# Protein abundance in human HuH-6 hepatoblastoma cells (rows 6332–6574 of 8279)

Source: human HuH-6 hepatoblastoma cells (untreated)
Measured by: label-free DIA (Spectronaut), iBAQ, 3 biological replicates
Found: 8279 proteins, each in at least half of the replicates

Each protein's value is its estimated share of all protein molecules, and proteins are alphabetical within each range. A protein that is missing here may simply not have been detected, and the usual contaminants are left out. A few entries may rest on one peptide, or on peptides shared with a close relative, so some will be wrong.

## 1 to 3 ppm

| symbol | accession | description |
| --- | --- | --- |
| ABCC4 | O15439 | ATP-binding cassette sub-family C member 4 |
| ABL2 | P42684 | Tyrosine-protein kinase ABL2 |
| ACSS1 | Q9NUB1 | Acetyl-coenzyme A synthetase 2-like, mitochondrial |
| ADAT2 | Q7Z6V5 | tRNA-specific adenosine deaminase 2 |
| AGAP1 | Q9UPQ3 | Arf-GAP with GTPase, ANK repeat and PH domain-containing protein 1 |
| ALG14 | Q96F25 | UDP-N-acetylglucosamine transferase subunit ALG14 |
| ALG3 | Q92685 | Dol-P-Man:Man(5)GlcNAc(2)-PP-Dol alpha-1,3-mannosyltransferase |
| AMD1 | P17707 | S-adenosylmethionine decarboxylase proenzyme |
| ANKRD39 | Q53RE8 | Ankyrin repeat domain-containing protein 39 |
| ANO1 | Q5XXA6 | Anoctamin-1 |
| ANTXR1 | Q9H6X2 | Anthrax toxin receptor 1 |
| AP5S1 | Q9NUS5 | AP-5 complex subunit sigma-1 |
| ARHGAP27 | Q6ZUM4 | Rho GTPase-activating protein 27 |
| ARHGDIB | P52566 | Rho GDP-dissociation inhibitor 2 |
| ARHGEF10 | O15013 | Rho guanine nucleotide exchange factor 10 |
| ARHGEF35 | A5YM69 | Rho guanine nucleotide exchange factor 35 |
| ARID4B | Q4LE39 | AT-rich interactive domain-containing protein 4B |
| ASB9 | Q96DX5 | Ankyrin repeat and SOCS box protein 9 |
| ATF3 | P18847 | Cyclic AMP-dependent transcription factor ATF-3 |
| ATF7 | P17544 | Cyclic AMP-dependent transcription factor ATF-7 |
| ATN1 | P54259 | Atrophin-1 |
| ATP2B4 | P23634 | Plasma membrane calcium-transporting ATPase 4 |
| AXIN2 | Q9Y2T1 | Axin-2 |
| AZI2 | Q9H6S1 | 5-azacytidine-induced protein 2 |
| B4GALT5 | O43286 | Beta-1,4-galactosyltransferase 5 |
| BCAS1 | O75363 | Breast carcinoma-amplified sequence 1 |
| BMP7 | P18075 | Bone morphogenetic protein 7 |
| BTBD2 | Q9BX70 | BTB/POZ domain-containing protein 2 |
| C15orf39 | Q6ZRI6 | Uncharacterized protein C15orf39 |
| C2orf76 | Q3KRA6 | UPF0538 protein C2orf76 |
| C9orf50 | Q5SZB4 | Uncharacterized protein C9orf50 |
| CAMKK1 | Q8N5S9 | Calcium/calmodulin-dependent protein kinase kinase 1 |
| CAMKMT | Q7Z624 | Calmodulin-lysine N-methyltransferase |
| CBX2 | Q14781 | Chromobox protein homolog 2 |
| CD58 | P19256 | Lymphocyte function-associated antigen 3 |
| CDK18 | Q07002 | Cyclin-dependent kinase 18 |
| CEACAM1 | P13688 | Cell adhesion molecule CEACAM1 |
| CEACAM7 | Q14002 | Cell adhesion molecule CEACAM7 |
| CENPC | Q03188 | Centromere protein C |
| CENPP | Q6IPU0 | Centromere protein P |
| CEP97 | Q8IW35 | Centrosomal protein of 97 kDa |
| CHD2 | O14647 | Chromodomain-helicase-DNA-binding protein 2 |
| CIB1 | Q99828 | Calcium and integrin-binding protein 1 |
| CISD3 | P0C7P0 | CDGSH iron-sulfur domain-containing protein 3, mitochondrial |
| CLCN5 | P51795 | H(+)/Cl(-) exchange transporter 5 |
| CLIC3 | O95833 | Chloride intracellular channel protein 3 |
| CLSPN | Q9HAW4 | Claspin |
| CNTNAP1 | P78357 | Contactin-associated protein 1 |
| COL6A1 | P12109 | Collagen alpha-1(VI) chain |
| COLGALT2 | Q8IYK4 | Procollagen galactosyltransferase 2 |
| CORO1A | P31146 | Coronin-1A |
| COX16 | Q9P0S2 | Cytochrome c oxidase assembly protein COX16 homolog, mitochondrial |
| CRIM1 | Q9NZV1 | Cysteine-rich motor neuron 1 protein |
| CRLS1 | Q9UJA2 | Cardiolipin synthase (CMP-forming) |
| CROT | Q9UKG9 | Peroxisomal carnitine O-octanoyltransferase |
| CSNK1E | P49674 | Casein kinase I isoform epsilon |
| CTCFL | Q8NI51 | Transcriptional repressor CTCFL |
| CYTH1 | Q15438 | Cytohesin-1 |
| DAB2IP | Q5VWQ8 | Disabled homolog 2-interacting protein |
| DDX19B | Q9UMR2 | ATP-dependent RNA helicase DDX19B |
| DDX43 | Q9NXZ2 | Probable ATP-dependent RNA helicase DDX43 |
| DHDDS | Q86SQ9 | Dehydrodolichyl diphosphate synthase complex subunit DHDDS |
| DHRS13 | Q6UX07 | Dehydrogenase/reductase SDR family member 13 |
| DHX40 | Q8IX18 | Probable ATP-dependent RNA helicase DHX40 |
| DOLPP1 | Q86YN1 | Dolichyldiphosphatase 1 |
| DTNA | Q9Y4J8 | Dystrobrevin alpha |
| DXO | O77932 | Decapping and exoribonuclease protein |
| E2F4 | Q16254 | Transcription factor E2F4 |
| EDEM2 | Q9BV94 | ER degradation-enhancing alpha-mannosidase-like protein 2 |
| ELMO1 | Q92556 | Engulfment and cell motility protein 1 |
| ENOSF1 | Q7L5Y1 | Mitochondrial enolase superfamily member 1 |
| EPHB4 | P54760 | Ephrin type-B receptor 4 |
| EPM2A | B3EWF7 | Laforin, isoform 9 |
| EPS8 | Q12929 | Epidermal growth factor receptor kinase substrate 8 |
| FAM118A | Q9NWS6 | Protein FAM118A |
| FAM184A | Q8NB25 | Protein FAM184A |
| FAM76B | Q5HYJ3 | Protein FAM76B |
| FBXL8 | Q96CD0 | F-box/LRR-repeat protein 8 |
| FCHSD1 | Q86WN1 | F-BAR and double SH3 domains protein 1 |
| FER | P16591 | Tyrosine-protein kinase Fer |
| FGFR4 | P22455 | Fibroblast growth factor receptor 4 |
| FHIP1B | Q8N612 | FHF complex subunit HOOK-interacting protein 1B |
| FMO5 | P49326 | Flavin-containing monooxygenase 5 |
| FNDC3A | Q9Y2H6 | Fibronectin type-III domain-containing protein 3A |
| FOCAD | Q5VW36 | Focadhesin |
| FPGT | O14772 | Fucose-1-phosphate guanylyltransferase |
| GAB1 | Q13480 | GRB2-associated-binding protein 1 |
| GFM2 | Q969S9 | Ribosome-releasing factor 2, mitochondrial |
| GLB1L2 | Q8IW92 | Beta-galactosidase-1-like protein 2 |
| GPBP1 | Q86WP2 | Vasculin |
| GPN2 | Q9H9Y4 | GPN-loop GTPase 2 |
| GSE1 | Q14687 | Genetic suppressor element 1 |
| HEXIM2 | Q96MH2 | Protein HEXIM2 |
| HSPBAP1 | Q96EW2 | HSPB1-associated protein 1 |
| HYCC1 | Q9BYI3 | Hyccin |
| IL17RA | Q96F46 | Interleukin-17 receptor A |
| ILRUN | Q9H6K1 | Protein ILRUN |
| INPP5D | Q92835 | Phosphatidylinositol 3,4,5-trisphosphate 5-phosphatase 1 |
| INPP5F | Q9Y2H2 | Phosphatidylinositide phosphatase SAC2 |
| INTS12 | Q96CB8 | Integrator complex subunit 12 |
| IPO13 | O94829 | Importin-13 |
| ITGB1BP2 | Q9UKP3 | Integrin beta-1-binding protein 2 |
| ITGB4 | P16144 | Integrin beta-4 |
| JMJD4 | Q9H9V9 | 2-oxoglutarate and iron-dependent oxygenase JMJD4 |
| KCNAB2 | Q13303 | Voltage-gated potassium channel subunit beta-2 |
| KDM4A | O75164 | Lysine-specific demethylase 4A |
| KHDC4 | Q7Z7F0 | KH homology domain-containing protein 4 |
| KHNYN | O15037 | Protein KHNYN |
| KIF20B | Q96Q89 | Kinesin-like protein KIF20B |
| KIRREL3-AS3 | Q8N7Y1 | Putative uncharacterized protein KIRREL3-AS3 |
| KLHL18 | O94889 | Kelch-like protein 18 |
| KLHL9 | Q9P2J3 | Kelch-like protein 9 |
| LDHD | Q86WU2 | Probable D-lactate dehydrogenase, mitochondrial |
| LENG8 | Q96PV6 | Leukocyte receptor cluster member 8 |
| LIMK2 | P53671 | LIM domain kinase 2 |
| LIN9 | Q5TKA1 | Protein lin-9 homolog |
| MAN2B2 | Q9Y2E5 | Epididymis-specific alpha-mannosidase |
| MAP3K11 | Q16584 | Mitogen-activated protein kinase kinase kinase 11 |
| MAP3K2 | Q9Y2U5 | Mitogen-activated protein kinase kinase kinase 2 |
| MAP7D2 | Q96T17 | MAP7 domain-containing protein 2 |
| MAPK6 | Q16659 | Mitogen-activated protein kinase 6 |
| MAPKAP1 | Q9BPZ7 | Target of rapamycin complex 2 subunit MAPKAP1 |
| MAU2 | Q9Y6X3 | MAU2 chromatid cohesion factor homolog |
| MBD4 | O95243 | Methyl-CpG-binding domain protein 4 |
| MBTPS2 | O43462 | Membrane-bound transcription factor site-2 protease |
| MED14 | O60244 | Mediator of RNA polymerase II transcription subunit 14 |
| MELK | Q14680 | Maternal embryonic leucine zipper kinase |
| MGAT4B | Q9UQ53 | Alpha-1,3-mannosyl-glycoprotein 4-beta-N-acetylglucosaminyltransferase B |
| MPLKIP | Q8TAP9 | M-phase-specific PLK1-interacting protein |
| MPV17 | P39210 | Mitochondrial inner membrane protein Mpv17 |
| MT-CO1 | P00395 | Cytochrome c oxidase subunit 1 |
| MTMR10 | Q9NXD2 | Myotubularin-related protein 10 |
| MTMR9 | Q96QG7 | Myotubularin-related protein 9 |
| MUC13 | Q9H3R2 | Mucin-13 |
| MUSTN1 | Q8IVN3 | Musculoskeletal embryonic nuclear protein 1 |
| MYO1F | O00160 | Unconventional myosin-If |
| NAA80 | Q93015 | N-alpha-acetyltransferase 80 |
| NAB1 | Q13506 | NGFI-A-binding protein 1 |
| NARF | Q9UHQ1 | Nuclear prelamin A recognition factor |
| NAT1 | P18440 | Arylamine N-acetyltransferase 1 |
| NCS1 | P62166 | Neuronal calcium sensor 1 |
| NDUFAF6 | Q330K2 | NADH dehydrogenase (ubiquinone) complex I, assembly factor 6 |
| NINJ1 | Q92982 | Ninjurin-1 |
| NMT2 | O60551 | Glycylpeptide N-tetradecanoyltransferase 2 |
| NPAT | Q14207 | Protein NPAT |
| NR2C1 | P13056 | Nuclear receptor subfamily 2 group C member 1 |
| NUDT12 | Q9BQG2 | NAD-capped RNA hydrolase NUDT12 |
| OBI1 | Q5W0B1 | ORC ubiquitin ligase 1 |
| OFD1 | O75665 | Centriole and centriolar satellite protein OFD1 |
| OMA1 | Q96E52 | Metalloendopeptidase OMA1, mitochondrial |
| OSBPL5 | Q9H0X9 | Oxysterol-binding protein-related protein 5 |
| P2RX4 | Q99571 | P2X purinoceptor 4 |
| PACC1 | Q9H813 | Proton-activated chloride channel |
| PATZ1 | Q9HBE1 | POZ-, AT hook-, and zinc finger-containing protein 1 |
| PCDH7 | O60245 | Protocadherin-7 |
| PCTP | Q9UKL6 | Phosphatidylcholine transfer protein |
| PEX1 | O43933 | Peroxisomal ATPase PEX1 |
| PEX16 | Q9Y5Y5 | Peroxisomal membrane protein PEX16 |
| PEX19 | P40855 | Peroxisomal biogenesis factor 19 |
| PGM2L1 | Q6PCE3 | Glucose 1,6-bisphosphate synthase |
| PLD2 | O14939 | Phospholipase D2 |
| POMGNT2 | Q8NAT1 | Protein O-linked-mannose beta-1,4-N-acetylglucosaminyltransferase 2 |
| PPP1R9A | Q9ULJ8 | Neurabin-1 |
| PRAG1 | Q86YV5 | Inactive tyrosine-protein kinase PRAG1 |
| PRMT9 | Q6P2P2 | Protein arginine N-methyltransferase 9 |
| PRR5 | P85299 | Proline-rich protein 5 |
| PRTG | Q2VWP7 | Protogenin |
| PTPRD | P23468 | Receptor-type tyrosine-protein phosphatase delta |
| R3HDM1 | Q15032 | R3H domain-containing protein 1 |
| RAB9B | Q9NP90 | Ras-related protein Rab-9B |
| RAD17 | O75943 | Cell cycle checkpoint protein RAD17 |
| RASSF8 | Q8NHQ8 | Ras association domain-containing protein 8 |
| RBSN | Q9H1K0 | Rabenosyn-5 |
| RCHY1 | Q96PM5 | RING finger and CHY zinc finger domain-containing protein 1 |
| RCOR2 | Q8IZ40 | REST corepressor 2 |
| RECQL4 | O94761 | ATP-dependent DNA helicase Q4 |
| RFFL | Q8WZ73 | E3 ubiquitin-protein ligase rififylin |
| RGL1 | Q9NZL6 | Ral guanine nucleotide dissociation stimulator-like 1 |
| RIC8B | Q9NVN3 | Chaperone Ric-8B |
| RIPOR1 | Q6ZS17 | Rho family-interacting cell polarization regulator 1 |
| RNF34 | Q969K3 | E3 ubiquitin-protein ligase RNF34 |
| ROR1 | Q01973 | Inactive tyrosine-protein kinase transmembrane receptor ROR1 |
| RPL10L | Q96L21 | Ribosomal protein uL16-like |
| RRAGA | Q7L523 | Ras-related GTP-binding protein A |
| SBF1 | O95248 | Myotubularin-related protein 5 |
| SDHC | Q99643 | Succinate dehydrogenase cytochrome b560 subunit, mitochondrial |
| SELENOK | Q9Y6D0 | Selenoprotein K |
| SENP1 | Q9P0U3 | Sentrin-specific protease 1 |
| SENP2 | Q9HC62 | Sentrin-specific protease 2 |
| SEPSECS | Q9HD40 | O-phosphoseryl-tRNA(Sec) selenium transferase |
| SETDB1 | Q15047 | Histone-lysine N-methyltransferase SETDB1 |
| SFR1 | Q86XK3 | Swi5-dependent recombination DNA repair protein 1 homolog |
| SHH | Q15465 | Sonic hedgehog protein |
| SLC20A1 | Q8WUM9 | Sodium-dependent phosphate transporter 1 |
| SLC25A46 | Q96AG3 | Mitochondrial outer membrane protein SLC25A46 |
| SLC27A1 | Q6PCB7 | Long-chain fatty acid transport protein 1 |
| SLC31A1 | O15431 | High affinity copper uptake protein 1 |
| SLC41A3 | Q96GZ6 | Solute carrier family 41 member 3 |
| SLC43A3 | Q8NBI5 | Equilibrative nucleobase transporter 1 |
| SLX4IP | Q5VYV7 | Protein SLX4IP |
| SMG6 | Q86US8 | Telomerase-binding protein EST1A |
| SMURF1 | Q9HCE7 | E3 ubiquitin-protein ligase SMURF1 |
| SNED1 | Q8TER0 | Sushi, nidogen and EGF-like domain-containing protein 1 |
| ST6GALNAC1 | Q9NSC7 | Alpha-N-acetylgalactosaminide alpha-2,6-sialyltransferase 1 |
| STAG1 | Q8WVM7 | Cohesin subunit SA-1 |
| STX10 | O60499 | Syntaxin-10 |
| SULT1C2 | O00338 | Sulfotransferase 1C2 |
| SUPT20H | Q8NEM7 | Transcription factor SPT20 homolog |
| SYNM | O15061 | Synemin |
| TAF1 | P21675 | Transcription initiation factor TFIID subunit 1 |
| TAOK2 | Q9UL54 | Serine/threonine-protein kinase TAO2 |
| TATDN3 | Q17R31 | Deoxyribonuclease TATDN3 |
| TEAD4 | Q15561 | Transcriptional enhancer factor TEF-3 |
| TGFBRAP1 | Q8WUH2 | Transforming growth factor-beta receptor-associated protein 1 |
| THBS4 | P35443 | Thrombospondin-4 |
| TMC7 | Q7Z402 | Transmembrane channel-like protein 7 |
| TMPPE | Q6ZT21 | Transmembrane protein with metallophosphoesterase domain |
| TMUB2 | Q71RG4 | Transmembrane and ubiquitin-like domain-containing protein 2 |
| TNFRSF10B | O14763 | Tumor necrosis factor receptor superfamily member 10B |
| TNRC6B | Q9UPQ9 | Trinucleotide repeat-containing gene 6B protein |
| TOMM40L | Q969M1 | Mitochondrial import receptor subunit TOM40B |
| TOP1MT | Q969P6 | DNA topoisomerase I, mitochondrial |
| TOR3A | Q9H497 | Torsin-3A |
| TRAF4 | Q9BUZ4 | TNF receptor-associated factor 4 |
| TRAPPC6A | O75865 | Trafficking protein particle complex subunit 6A |
| TRIM41 | Q8WV44 | E3 ubiquitin-protein ligase TRIM41 |
| TRPV4 | Q9HBA0 | Transient receptor potential cation channel subfamily V member 4 |
| TSEN2 | Q8NCE0 | tRNA-splicing endonuclease subunit Sen2 |
| TSPAN4 | O14817 | Tetraspanin-4 |
| TSPYL4 | Q9UJ04 | Testis-specific Y-encoded-like protein 4 |
| TTC12 | Q9H892 | Tetratricopeptide repeat protein 12 |
| TTPA | P49638 | Alpha-tocopherol transfer protein |
| UGT8 | Q16880 | 2-hydroxyacylsphingosine 1-beta-galactosyltransferase |
| UQCC1 | Q9NVA1 | Ubiquinol-cytochrome c reductase complex assembly factor 1 |
| WDR76 | Q9H967 | WD repeat-containing protein 76 |
| WDTC1 | Q8N5D0 | WD and tetratricopeptide repeats protein 1 |
| XRN1 | Q8IZH2 | 5'-3' exoribonuclease 1 |
| ZBTB7B | O15156 | Zinc finger and BTB domain-containing protein 7B |
| ZDHHC13 | Q8IUH4 | Palmitoyltransferase ZDHHC13 |
| ZDHHC17 | Q8IUH5 | Palmitoyltransferase ZDHHC17 |
| ZFP91 | Q96JP5 | E3 ubiquitin-protein ligase ZFP91 |
| ZNRF2 | Q8NHG8 | E3 ubiquitin-protein ligase ZNRF2 |
| ZYG11B | Q9C0D3 | Protein zyg-11 homolog B |